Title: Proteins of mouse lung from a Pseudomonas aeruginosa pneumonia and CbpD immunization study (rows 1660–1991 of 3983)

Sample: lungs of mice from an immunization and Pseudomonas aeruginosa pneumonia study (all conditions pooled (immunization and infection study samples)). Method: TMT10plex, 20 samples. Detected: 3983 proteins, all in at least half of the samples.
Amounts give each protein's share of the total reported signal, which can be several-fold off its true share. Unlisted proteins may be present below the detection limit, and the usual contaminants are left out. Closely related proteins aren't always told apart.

  Golga3 Golgin subfamily A member 3	110 ppm
  Crlf3 Cytokine receptor-like factor 3	110 ppm
  Plaa Phospholipase A-2-activating protein	110 ppm
  Smarca5 SWI/SNF-related matrix-associated actin-dependent regulator of chromatin subfamily A member 5	110 ppm
  Uqcrb Cytochrome b-c1 complex subunit 7	110 ppm
  Nudt2 Bis(5'-nucleosyl)-tetraphosphatase [asymmetrical]	110 ppm
  Gphn Gephyrin	110 ppm
  Eif3g Eukaryotic translation initiation factor 3 subunit G	110 ppm
  Entpd5 Ectonucleoside triphosphate diphosphohydrolase 5	110 ppm
  Txndc12 Thioredoxin domain-containing protein 12	110 ppm
  Polr2e DNA-directed RNA polymerases I, II, and III subunit RPABC1	110 ppm
  Specc1 Cytospin-B	110 ppm
  Golga2 Golgin subfamily A member 2	110 ppm
  Kif21a Kinesin-like protein KIF21A	110 ppm
  Cyp2b10 Cytochrome P450 2B10	110 ppm
  Sirt2 NAD-dependent protein deacetylase sirtuin-2	110 ppm
  Lyve1 Lymphatic vessel endothelial hyaluronic acid receptor 1	110 ppm
  S100a1 Protein S100-A1	110 ppm
  Dag1 Dystroglycan 1	110 ppm
  Adprs ADP-ribosylhydrolase ARH3	110 ppm
  Nt5e 5'-nucleotidase	110 ppm
  Camk1 Calcium/calmodulin-dependent protein kinase type 1	110 ppm
  Tns3 Tensin-3	110 ppm
  Stk38 Serine/threonine-protein kinase 38	110 ppm
  H1-4 Histone H1.4	110 ppm
  Ncstn Nicastrin	110 ppm
  Rab11fip1 Rab11 family-interacting protein 1	110 ppm
  Sntb2 Beta-2-syntrophin	110 ppm
  Parp4 Protein mono-ADP-ribosyltransferase PARP4	110 ppm
  Gmppa Mannose-1-phosphate guanylyltransferase regulatory subunit alpha	100 ppm
  Hspa12b Heat shock 70 kDa protein 12B	100 ppm
  Slc12a2 Solute carrier family 12 member 2	100 ppm
  Sh3glb1 Endophilin-B1	100 ppm
  Hmga1 High mobility group protein HMG-I/HMG-Y	100 ppm
  Smarce1 SWI/SNF-related matrix-associated actin-dependent regulator of chromatin subfamily E member 1	100 ppm
  Kcnab2 Voltage-gated potassium channel subunit beta-2	100 ppm
  Plcg1 1-phosphatidylinositol 4,5-bisphosphate phosphodiesterase gamma-1	100 ppm
  Pald1 Paladin	100 ppm
  Arhgap25 Rho GTPase-activating protein 25	100 ppm
  Vcam1 Vascular cell adhesion protein 1	100 ppm
  Man2b2 Epididymis-specific alpha-mannosidase	100 ppm
  Pfkfb4 6-phosphofructo-2-kinase/fructose-2,6-bisphosphatase 4	100 ppm
  Hck Tyrosine-protein kinase HCK	100 ppm
  Ptprm Receptor-type tyrosine-protein phosphatase mu	100 ppm
  Dock7 Dedicator of cytokinesis protein 7	100 ppm
  Rps6ka1 Ribosomal protein S6 kinase alpha-1	100 ppm
  Zmpste24 CAAX prenyl protease 1 homolog	100 ppm
  Arf6 ADP-ribosylation factor 6	100 ppm
  Cops4 COP9 signalosome complex subunit 4	100 ppm
  Ankfy1 Rabankyrin-5	100 ppm
  Galns N-acetylgalactosamine-6-sulfatase	100 ppm
  Lactb2 Endoribonuclease LACTB2	100 ppm
  Igbp1 Immunoglobulin-binding protein 1	100 ppm
  Ctsl Procathepsin L	100 ppm
  Ccdc6 Coiled-coil domain-containing protein 6	100 ppm
  Lamtor3 Ragulator complex protein LAMTOR3	100 ppm
  Rexo2 Oligoribonuclease, mitochondrial	100 ppm
  Vps4b Vacuolar protein sorting-associated protein 4B	100 ppm
  Rpl34 Large ribosomal subunit protein eL34	100 ppm
  Ppt1 Palmitoyl-protein thioesterase 1	100 ppm
  Rasip1 Ras-interacting protein 1	100 ppm
  Myo6 Unconventional myosin-VI	100 ppm
  Immt MICOS complex subunit Mic60	100 ppm
  Eif3m Eukaryotic translation initiation factor 3 subunit M	100 ppm
  Sacm1l Phosphatidylinositol-3-phosphatase SAC1	100 ppm
  Ublcp1 Ubiquitin-like domain-containing CTD phosphatase 1	100 ppm
  Apoc3 Apolipoprotein C-III	100 ppm
  Gmppb Mannose-1-phosphate guanylyltransferase catalytic subunit beta	100 ppm
  Diaph1 Protein diaphanous homolog 1	100 ppm
  Pfdn6 Prefoldin subunit 6	100 ppm
  Cul5 Cullin-5	100 ppm
  Larp1 La-related protein 1	100 ppm
  S100a10 Protein S100-A10	100 ppm
  Sec23a Protein transport protein Sec23A	100 ppm
  Nqo1 NAD(P)H dehydrogenase [quinone] 1	100 ppm
  Srsf7 Serine/arginine-rich splicing factor 7	100 ppm
  Cyrib CYFIP-related Rac1 interactor B	100 ppm
  Ddx6 Probable ATP-dependent RNA helicase DDX6	100 ppm
  Ptgfrn Prostaglandin F2 receptor negative regulator	100 ppm
  Rpl27 Large ribosomal subunit protein eL27	100 ppm
  Abhd14b Putative protein-lysine deacylase ABHD14B	99 ppm
  Itsn1 Intersectin-1	99 ppm
  Sf3b1 Splicing factor 3B subunit 1	99 ppm
  Pggt1b Geranylgeranyl transferase type-1 subunit beta	99 ppm
  Srsf6 Serine/arginine-rich splicing factor 6	99 ppm
  Trappc4 Trafficking protein particle complex subunit 4	99 ppm
  Eps8l2 Epidermal growth factor receptor kinase substrate 8-like protein 2	99 ppm
  Man2a1 Alpha-mannosidase 2	99 ppm
  Cav2 Caveolin-2	99 ppm
  Rmdn1 Regulator of microtubule dynamics protein 1	99 ppm
  Fcgr2/Fcgr3 Low affinity immunoglobulin gamma Fc region receptor II	98 ppm
  Ifi204 Interferon-activable protein 204	98 ppm
  Gmds GDP-mannose 4,6 dehydratase	98 ppm
  Scn7a Sodium channel protein type 7 subunit alpha	98 ppm
  Sf1 Splicing factor 1	98 ppm
  Msi2 RNA-binding protein Musashi homolog 2	98 ppm
  Gpd1l Glycerol-3-phosphate dehydrogenase 1-like protein	97 ppm
  Tatdn1 Deoxyribonuclease TATDN1	97 ppm
  Ahcyl1 S-adenosylhomocysteine hydrolase-like protein 1	97 ppm
  Rps26 Small ribosomal subunit protein eS26	97 ppm
  Dock9 Dedicator of cytokinesis protein 9	97 ppm
  Osbpl9 Oxysterol-binding protein-related protein 9	97 ppm
  Wdr37 WD repeat-containing protein 37	97 ppm
  Taok3 Serine/threonine-protein kinase TAO3	97 ppm
  Coq9 Ubiquinone biosynthesis protein COQ9, mitochondrial	97 ppm
  Htatsf1 17S U2 SnRNP complex component HTATSF1	97 ppm
  Akr1e2 1,5-anhydro-D-fructose reductase	96 ppm
  Trappc3 Trafficking protein particle complex subunit 3	96 ppm
  Kctd12b Potassium channel tetramerisation domain containing 12b	96 ppm
  Bche Cholinesterase	96 ppm
  Irf3 Interferon regulatory factor 3	96 ppm
  Serpinb8 Serpin B8	96 ppm, found in 10 of 20
  Suox Sulfite oxidase, mitochondrial	96 ppm
  Entpd1 Ectonucleoside triphosphate diphosphohydrolase 1	96 ppm
  Mtpn Myotrophin	96 ppm
  Serpine2 Glia-derived nexin	96 ppm
  Abracl Costars family protein ABRACL	96 ppm
  Snrpa1 U2 small nuclear ribonucleoprotein A'	96 ppm
  Trim65 E3 ubiquitin-protein ligase TRIM65	96 ppm
  Ptp4a2 Protein tyrosine phosphatase type IVA 2	96 ppm
  Trappc2 Trafficking protein particle complex subunit 2	95 ppm
  Arhgef7 Rho guanine nucleotide exchange factor 7	95 ppm
  Flot2 Flotillin-2	95 ppm
  Mogs Mannosyl-oligosaccharide glucosidase	95 ppm
  Mecp2 Methyl-CpG-binding protein 2	95 ppm
  Abhd11 sn-1-specific diacylglycerol lipase ABHD11	95 ppm
  Mif Macrophage migration inhibitory factor	95 ppm
  Tsn Translin	94 ppm
  Herc4 Probable E3 ubiquitin-protein ligase HERC4	94 ppm
  Crocc Rootletin	94 ppm
  Ccdc91 Coiled-coil domain-containing protein 91	94 ppm
  Sorbs1 Sorbin and SH3 domain-containing protein 1	94 ppm
  Hnrnpdl Heterogeneous nuclear ribonucleoprotein D-like	94 ppm
  Psmb9 Proteasome subunit beta type-9	93 ppm
  Mlycd Malonyl-CoA decarboxylase, mitochondrial	93 ppm
  Scfd1 Sec1 family domain-containing protein 1	93 ppm
  Glb1 Beta-galactosidase	93 ppm
  Aspa Aspartoacylase	93 ppm
  Rpl29 Large ribosomal subunit protein eL29	93 ppm
  Pfdn2 Prefoldin subunit 2	93 ppm
  Gstm7 Glutathione S-transferase Mu 7	93 ppm
  Fkbp2 Peptidyl-prolyl cis-trans isomerase FKBP2	93 ppm
  Ambp Protein AMBP	93 ppm
  Nudcd1 NudC domain-containing protein 1	92 ppm
  Phgdh D-3-phosphoglycerate dehydrogenase	92 ppm
  Clec14a C-type lectin domain family 14 member A	92 ppm
  Echdc3 Enoyl-CoA hydratase domain-containing protein 3, mitochondrial	92 ppm
  Hacd3 Very-long-chain (3R)-3-hydroxyacyl-CoA dehydratase 3	92 ppm
  Nop56 Nucleolar protein 56	92 ppm
  Mars1 Methionine--tRNA ligase, cytoplasmic	92 ppm
  Kyat1 Kynurenine--oxoglutarate transaminase 1	92 ppm
  Ptgs1 Prostaglandin G/H synthase 1	92 ppm
  Gstt1 Glutathione S-transferase theta-1	92 ppm
  Col6a1 Collagen alpha-1(VI) chain	92 ppm
  Rab12 Ras-related protein Rab-12	92 ppm
  Naaa N-acylethanolamine-hydrolyzing acid amidase	92 ppm
  Vapa Vesicle-associated membrane protein-associated protein A	92 ppm
  Adprh ADP-ribosylhydrolase ARH1	92 ppm
  Cyc1 Cytochrome c1, heme protein, mitochondrial	92 ppm
  Pcna Proliferating cell nuclear antigen	92 ppm
  Hip1 Huntingtin-interacting protein 1	92 ppm
  Cpt2 Carnitine O-palmitoyltransferase 2, mitochondrial	91 ppm
  Ube2l6 Ubiquitin/ISG15-conjugating enzyme E2 L6	91 ppm
  Ampd2 AMP deaminase 2	91 ppm
  Dcxr L-xylulose reductase	91 ppm
  Igkv9-124 Immunoglobulin kappa chain variable 9-124	91 ppm
  Ppm1b Protein phosphatase 1B	91 ppm
  Mta2 Metastasis-associated protein MTA2	91 ppm
  Ptgis Prostacyclin synthase	91 ppm
  Uso1 General vesicular transport factor p115	91 ppm
  Copz1 Coatomer subunit zeta-1	90 ppm
  Dnajb11 DnaJ homolog subfamily B member 11	90 ppm
  Erc1 ELKS/Rab6-interacting/CAST family member 1	90 ppm
  Naa50 N-alpha-acetyltransferase 50	90 ppm
  Ctps2 CTP synthase 2	90 ppm
  Cpsf6 Cleavage and polyadenylation specificity factor subunit 6	90 ppm
  Cdc5l Cell division cycle 5-like protein	90 ppm
  Lama3 Laminin subunit alpha-3	90 ppm
  Ndufa10 NADH dehydrogenase [ubiquinone] 1 alpha subcomplex subunit 10, mitochondrial	90 ppm
  Atp5mg ATP synthase F(0) complex subunit g, mitochondrial	90 ppm
  Cdh13 Cadherin-13	90 ppm
  Fxr1 RNA-binding protein FXR1	89 ppm
  Gale UDP-glucose 4-epimerase	89 ppm
  Gpd2 Glycerol-3-phosphate dehydrogenase, mitochondrial	89 ppm
  Fdps Farnesyl pyrophosphate synthase	89 ppm
  Ppcs Phosphopantothenate--cysteine ligase	88 ppm
  Pdia5 Protein disulfide-isomerase A5	88 ppm
  App Amyloid-beta precursor protein	88 ppm
  Arhgap17 Rho GTPase-activating protein 17	88 ppm
  Il4i1 L-amino-acid oxidase	88 ppm
  Usp39 Ubiquitin carboxyl-terminal hydrolase 39	88 ppm
  Acap2 Arf-GAP with coiled-coil, ANK repeat and PH domain-containing protein 2	88 ppm
  Ddx42 ATP-dependent RNA helicase DDX42	88 ppm
  Sarg Specifically androgen-regulated gene protein	88 ppm
  Xpo1 Exportin-1	88 ppm
  Galm Galactose mutarotase	88 ppm
  Etfdh Electron transfer flavoprotein-ubiquinone oxidoreductase, mitochondrial	87 ppm
  Cox4i1 Cytochrome c oxidase subunit 4 isoform 1, mitochondrial	87 ppm
  Ear3 Eosinophil cationic-type ribonuclease 3	87 ppm
  Ssbp1 Single-stranded DNA-binding protein, mitochondrial	87 ppm
  P01666 Ig kappa chain V-III region PC 7183	87 ppm
  Apmap Adipocyte plasma membrane-associated protein	87 ppm
  Plscr1 Phospholipid scramblase 1	87 ppm
  Bckdha 2-oxoisovalerate dehydrogenase subunit alpha, mitochondrial	87 ppm
  Nln Neurolysin, mitochondrial	87 ppm
  Asrgl1 Isoaspartyl peptidase/L-asparaginase	87 ppm
  Map1b Microtubule-associated protein 1B	87 ppm
  Fcn1 Ficolin-1	87 ppm
  Mtdh Protein LYRIC	87 ppm
  Nudt16 U8 snoRNA-decapping enzyme	86 ppm
  Pde3a cGMP-inhibited 3',5'-cyclic phosphodiesterase 3A	86 ppm
  Hdgfl3 Hepatoma-derived growth factor-related protein 3	86 ppm
  Aldob Fructose-bisphosphate aldolase B	86 ppm
  Pspc1 Paraspeckle component 1	86 ppm
  Scrn2 Secernin-2	86 ppm
  Ssrp1 FACT complex subunit SSRP1	86 ppm
  Kyat3 Kynurenine--oxoglutarate transaminase 3	86 ppm
  Dera Deoxyribose-phosphate aldolase	86 ppm
  Cln5 Bis(monoacylglycero)phosphate synthase CLN5	85 ppm
  Inpp5a Inositol polyphosphate-5-phosphatase A	85 ppm
  Rpe Ribulose-phosphate 3-epimerase	85 ppm
  U2af2 Splicing factor U2AF 65 kDa subunit	85 ppm
  Ybx3 Y-box-binding protein 3	85 ppm
  Atp5f1d ATP synthase F(1) complex subunit delta, mitochondrial	85 ppm
  Nat2 Arylamine N-acetyltransferase 2	84 ppm
  Mrc2 C-type mannose receptor 2	84 ppm
  Gls Glutaminase kidney isoform, mitochondrial	84 ppm
  Tns2 Tensin-2	84 ppm
  Rab21 Ras-related protein Rab-21	84 ppm
  Napsa Napsin-A	84 ppm
  Snrnp40 U5 small nuclear ribonucleoprotein 40 kDa protein	84 ppm
  Edf1 Endothelial differentiation-related factor 1	84 ppm
  Cyba Cytochrome b-245 light chain	84 ppm
  Tbcel Tubulin-specific chaperone cofactor E-like protein	84 ppm
  Rab27a Ras-related protein Rab-27A	84 ppm
  Selenof Selenoprotein F	84 ppm, found in 10 of 20
  Ctbp2 C-terminal-binding protein 2	84 ppm
  Uba6 Ubiquitin-like modifier-activating enzyme 6	83 ppm
  Gar1 H/ACA ribonucleoprotein complex subunit 1	83 ppm
  Ccar2 Cell cycle and apoptosis regulator protein 2	83 ppm
  Sub1 Activated RNA polymerase II transcriptional coactivator p15	83 ppm
  Rpl28 Large ribosomal subunit protein eL28	83 ppm
  Bsg Basigin	83 ppm
  Saa3 Serum amyloid A-3 protein	83 ppm
  Hspa12a Heat shock 70 kDa protein 12A	83 ppm
  Igtp Immunity-related GTPase family M protein 3	83 ppm
  Cops8 COP9 signalosome complex subunit 8	83 ppm
  Lrpprc Leucine-rich PPR motif-containing protein, mitochondrial	83 ppm
  Prrc2c Protein PRRC2C	83 ppm
  Apob Apolipoprotein B-100	82 ppm
  Vamp3/Vamp2 Vesicle-associated membrane protein 3	82 ppm
  Adh7 All-trans-retinol dehydrogenase [NAD(+)] ADH7	82 ppm
  Gabarapl2 Gamma-aminobutyric acid receptor-associated protein-like 2	82 ppm
  Srp54 Signal recognition particle subunit SRP54	82 ppm
  Parp9 Protein mono-ADP-ribosyltransferase PARP9	82 ppm
  Hmgcs2 Hydroxymethylglutaryl-CoA synthase, mitochondrial	82 ppm
  Prpsap2 Phosphoribosyl pyrophosphate synthase-associated protein 2	82 ppm
  Msra Mitochondrial peptide methionine sulfoxide reductase	82 ppm
  Lsm8 U6 snRNA-associated Sm-like protein LSm8	82 ppm
  Bcap31 B-cell receptor-associated protein 31	82 ppm
  Bzw1 eIF5-mimic protein 2	82 ppm
  Mup4 Major urinary protein 4	82 ppm
  Arrb2 Beta-arrestin-2	82 ppm
  Hdhd3 Haloacid dehalogenase-like hydrolase domain-containing protein 3	82 ppm
  Ppic Peptidyl-prolyl cis-trans isomerase C	82 ppm
  Cstdc4 Cystatin domain containing 4	82 ppm
  Col18a1 Collagen alpha-1(XVIII) chain	82 ppm
  Usp8 Ubiquitin carboxyl-terminal hydrolase 8	82 ppm
  Dnmt1 DNA (cytosine-5)-methyltransferase 1	82 ppm
  Upp1 Uridine phosphorylase 1	82 ppm
  Snw1 SNW domain-containing protein 1	82 ppm
  Hnrnpul1 Heterogeneous nuclear ribonucleoprotein U-like protein 1	82 ppm
  Rab8b Ras-related protein Rab-8B	81 ppm
  Slfn1 Schlafen family member 1	81 ppm
  Epb42 Protein 4.2	81 ppm
  Ankrd13a Ankyrin repeat domain-containing protein 13A	81 ppm
  Eif1ax Eukaryotic translation initiation factor 1A, X-chromosomal	81 ppm
  Sart3 Spliceosome associated factor 3, U4/U6 recycling protein	81 ppm
  Cox6b1 Cytochrome c oxidase subunit 6B1	81 ppm
  Rap1gds1 Rap1 GTPase-GDP dissociation stimulator 1	81 ppm
  Ighv7-3 Ig heavy chain V region MOPC 47A	81 ppm, found in 19 of 20
  Ggh Gamma-glutamyl hydrolase	81 ppm
  Cnrip1 CB1 cannabinoid receptor-interacting protein 1	80 ppm
  Farp1 FERM, ARHGEF and pleckstrin domain-containing protein 1	80 ppm
  Pip4k2c Phosphatidylinositol 5-phosphate 4-kinase type-2 gamma	80 ppm
  Api5 Apoptosis inhibitor 5	79 ppm
  Igfbp7 Insulin-like growth factor-binding protein 7	79 ppm
  C7 Complement component C7	79 ppm
  Pacs1 Phosphofurin acidic cluster sorting protein 1	79 ppm
  Naa15 N-alpha-acetyltransferase 15, NatA auxiliary subunit	79 ppm
  Slc25a12 Electrogenic aspartate/glutamate antiporter SLC25A12, mitochondrial	79 ppm
  Ighv7-1 Immunoglobulin heavy variable 7-1	79 ppm
  Tmod2 Tropomodulin-2	79 ppm
  Ppme1 Protein phosphatase methylesterase 1	79 ppm
  Armt1 Damage-control phosphatase ARMT1	79 ppm
  S100a16 Protein S100-A16	79 ppm
  Ces1f Carboxylesterase 1F	79 ppm
  Agfg1 Arf-GAP domain and FG repeat-containing protein 1	78 ppm
  Gaa Lysosomal alpha-glucosidase	78 ppm
  Triobp TRIO and F-actin-binding protein	78 ppm
  Pmpca Mitochondrial-processing peptidase subunit alpha	78 ppm
  Fntb Protein farnesyltransferase subunit beta	78 ppm
  Zpr1 Zinc finger protein ZPR1	78 ppm
  Gnaq Guanine nucleotide-binding protein G(q) subunit alpha	78 ppm
  Cdc42bpg Serine/threonine-protein kinase MRCK gamma	78 ppm
  Mybpc2 Myosin-binding protein C, fast-type	78 ppm
  Igkv9-120 Immunoglobulin kappa chain variable 9-120	78 ppm
  Aamdc Mth938 domain-containing protein	78 ppm
  Inpp1 Inositol polyphosphate 1-phosphatase	78 ppm
  Lcat Phosphatidylcholine-sterol acyltransferase	78 ppm
  Atp8a1 Phospholipid-transporting ATPase IA	77 ppm
  Fgf1 Fibroblast growth factor 1	77 ppm
  F9 Coagulation factor IX	77 ppm
  Tfam Transcription factor A, mitochondrial	77 ppm
  Mpi Mannose-6-phosphate isomerase	77 ppm
  Col1a1 Collagen alpha-1(I) chain	77 ppm
  Ppil1 Peptidyl-prolyl cis-trans isomerase-like 1	77 ppm
  Pitpnb Phosphatidylinositol transfer protein beta isoform	77 ppm
  Itga2b Integrin alpha-IIb	77 ppm
  Arhgap45 Rho GTPase-activating protein 45	76 ppm
  Ubqln1 Ubiquilin-1	76 ppm
  Gpt Alanine aminotransferase 1	76 ppm
  Pts 6-pyruvoyl tetrahydrobiopterin synthase	76 ppm
  C4bpa C4b-binding protein	76 ppm
  Maoa Amine oxidase [flavin-containing] A	76 ppm
  Bola2 BolA-like protein 2	76 ppm
  Map1s Microtubule-associated protein 1S	76 ppm
  Stfa2 Stefin-2	76 ppm
  Mydgf Myeloid-derived growth factor	76 ppm
  Mat2b Methionine adenosyltransferase 2 subunit beta	76 ppm
  Kank2 KN motif and ankyrin repeat domain-containing protein 2	76 ppm
  Ces1 Liver carboxylesterase 1	76 ppm